Chlorocebus sabaeus DPP9, Dipeptidyl peptidase 9

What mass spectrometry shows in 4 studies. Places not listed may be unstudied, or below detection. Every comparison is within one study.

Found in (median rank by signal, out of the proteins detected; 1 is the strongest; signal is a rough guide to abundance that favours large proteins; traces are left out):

- Vero E6 cells; no. 2000 of 5100 (2 studies, 1800 to 2100)
- COS-7 cells; no. 3400 of 7900 (1 study)
- Vero E6 cells (Chlorocebus sabaeus with Severe acute respiratory syndrome coronavirus 2); no. 2600 of 4400 (3 studies, 1700 to 2800)